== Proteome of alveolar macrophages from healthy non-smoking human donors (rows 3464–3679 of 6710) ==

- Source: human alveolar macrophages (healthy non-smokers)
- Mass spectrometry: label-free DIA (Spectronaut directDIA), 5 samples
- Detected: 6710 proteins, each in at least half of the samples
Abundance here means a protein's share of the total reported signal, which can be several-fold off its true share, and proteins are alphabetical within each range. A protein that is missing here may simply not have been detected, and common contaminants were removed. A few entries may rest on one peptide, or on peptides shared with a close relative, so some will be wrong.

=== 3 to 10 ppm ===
ABHD3 [Q8WU67]; ACOT4 [Q8N9L9]; ACP6 [Q9NPH0]; ADD1 [P35611]; AFDN [P55196]; AHNAK2 [Q8IVF2]; ALG6 [Q9Y672]; ANKS1A [Q92625]; ANO6 [Q4KMQ2]; AP5S1 [Q9NUS5].
ATG5 [Q9H1Y0]; ATP11B [Q9Y2G3]; ATP2B4 [P23634]; B4GALT1 [P15291]; BCAR1 [P56945]; BDH1 [Q02338]; BLMH [Q13867]; BRI3 [O95415]; BRI3BP [Q8WY22]; BUD31 [P41223].
BZW2 [Q9Y6E2]; C5 [P01031]; CAMK1D [Q8IU85]; CAPS [Q13938]; CCDC127 [Q96BQ5]; CD180 [Q99467]; CD276 [Q5ZPR3]; CD4 [P01730]; CHMP1B [Q7LBR1]; CHTOP [Q9Y3Y2].
CLMN [Q96JQ2]; CLUH [O75153]; CMTR1 [Q8N1G2]; COG1 [Q8WTW3]; COG2 [Q14746]; COG8 [Q96MW5]; COMMD1 [Q8N668]; COPS7B [Q9H9Q2]; CRELD2 [Q6UXH1]; CTR9 [Q6PD62].
CXorf38 [Q8TB03]; CYB561D2 [O14569]; CYP2S1 [Q96SQ9]; DDB2 [Q92466]; DDX60L [Q5H9U9]; DICER1 [Q9UPY3]; DNAH5 [Q8TE73]; DOCK5 [Q9H7D0]; DOK1 [Q99704]; DOLPP1 [Q86YN1].
DPF2 [Q92785]; DYNLT3 [P51808]; ECHDC2 [Q86YB7]; EIF4ENIF1 [Q9NRA8]; EMC6 [Q9BV81]; EMG1 [Q92979]; ERGIC2 [Q96RQ1]; F13A1 [P00488]; FEN1 [P39748]; GALM [Q96C23].
GBP4 [Q96PP9]; GEMIN5 [Q8TEQ6]; GIPC1 [O14908]; GMPR [P36959]; GRAMD4 [Q6IC98]; GSK3B [P49841]; GTF2F2 [P13984]; GTPBP1 [O00178]; GUF1 [Q8N442]; HAX1 [O00165].
HGSNAT [Q68CP4]; HLA-DQB2 [P05538]; IAH1 [Q2TAA2]; ICAM3 [P32942]; IL17RA [Q96F46]; IL3RA [P26951]; INTS4 [Q96HW7]; IPO9 [Q96P70]; IRF2BP2 [Q7Z5L9]; IRF9 [Q00978].
IRGQ [Q8WZA9]; ITFG1 [Q8TB96]; ITPRID2 [P28290]; KLC4 [Q9NSK0]; KPNA1 [P52294]; LANCL1 [O43813]; LETMD1 [Q6P1Q0]; LIG3 [P49916]; LONP2 [Q86WA8]; LPCAT1 [Q8NF37].
LPGAT1 [Q92604]; LUM [P51884]; LYRM4 [Q9HD34]; MAP2K4 [P45985]; MAPRE2 [Q15555]; MBOAT1 [Q6ZNC8]; MCM2 [P49736]; MCM3 [P25205]; METAP1 [P53582]; MMS19 [Q96T76].
MON1B [Q7L1V2]; MRPL10 [Q7Z7H8]; MRPL20 [Q9BYC9]; MRPL48 [Q96GC5]; MRPS24 [Q96EL2]; MT-ND4 [P03905]; MTHFS [P49914]; MTMR6 [Q9Y217]; MTX3 [Q5HYI7]; MYD88 [Q99836].
MYG1 [Q9HB07]; MYH10 [P35580]; NBEAL2 [Q6ZNJ1]; NEDD8 [Q15843]; NEU1 [Q99519]; NHLRC2 [Q8NBF2]; NHLRC3 [Q5JS37]; NIF3L1 [Q9GZT8]; NOP9 [Q86U38]; NUBP2 [Q9Y5Y2].
ORC2 [Q13416]; OVCA2 [Q8WZ82]; PAG1 [Q9NWQ8]; PAPOLA [P51003]; PAXX [Q9BUH6]; PCBD1 [P61457]; PDE4DIP [Q5VU43]; PFAS [O15067]; PHF5A [Q7RTV0]; PI4K2B [Q8TCG2].
PIGU [Q9H490]; POLD1 [P28340]; POLDIP3 [Q9BY77]; PPFIA1 [Q13136]; PPIC [P45877]; PPIL3 [Q9H2H8]; PPM1F [P49593]; PPP1R8 [Q12972]; PPP2R5D [Q14738]; PPP5C [P53041].
PPWD1 [Q96BP3]; PRPF38A [Q8NAV1]; PRR14 [Q9BWN1]; PSME4 [Q14997]; PTGR3 [Q8N4Q0]; PTPRJ [Q12913]; RAB20 [Q9NX57]; RAB6B [Q9NRW1]; RBM10 [P98175]; RBM22 [Q9NW64].
RBP4 [P02753]; REEP3 [Q6NUK4]; RETN [Q9HD89]; RFT1 [Q96AA3]; RHBDD2 [Q6NTF9]; RNF170 [Q96K19]; RNF20 [Q5VTR2]; RPA3 [P35244]; RPTOR [Q8N122]; RRP1 [P56182].
RSAD2 [Q8WXG1]; RUSC2 [Q8N2Y8]; SCAF4 [O95104]; SCEL [O95171]; SEC11C [Q9BY50]; SERPINA6 [P08185]; SLC12A4 [Q9UP95]; SLC19A3 [Q9BZV2]; SLC1A4 [P43007]; SLC25A16 [P16260].
SLC25A17 [O43808]; SLC46A1 [Q96NT5]; SLC7A8 [Q9UHI5]; SLC8A1 [P32418]; SMCR8 [Q8TEV9]; SMPD4 [Q9NXE4]; SNRPC [P09234]; SOWAHC [Q53LP3]; SPARC [P09486]; STUB1 [Q9UNE7].
TAMM41 [Q96BW9]; TAPT1 [Q6NXT6]; TBC1D2B [Q9UPU7]; TGFBI [Q15582]; THOC1 [Q96FV9]; TIA1 [P31483]; TIMM17B [O60830]; TJP2 [Q9UDY2]; TMEM135 [Q86UB9]; TMEM230 [Q96A57].
TMEM35B [Q8NCS4]; TOMM40L [Q969M1]; TOR3A [Q9H497]; TP53RK [Q96S44]; TPRG1L [Q5T0D9]; TPSB2/TPSAB1 [P20231]; TRAPPC13 [A5PLN9]; TRMT6 [Q9UJA5]; UBASH3B [Q8TF42]; UBXN6 [Q9BZV1].
UGDH [O60701]; UQCC1 [Q9NVA1]; UQCR11 [O14957]; USE1 [Q9NZ43]; USP47 [Q96K76]; VMA21 [Q3ZAQ7]; VMP1 [Q96GC9]; VPS13A [Q96RL7]; WDR3 [Q9UNX4]; WDR33 [Q9C0J8].
WDR36 [Q8NI36]; XRCC4 [Q13426]; XRN1 [Q8IZH2]; YIPF3 [Q9GZM5]; YTHDF2 [Q9Y5A9]; ZC3H15 [Q8WU90].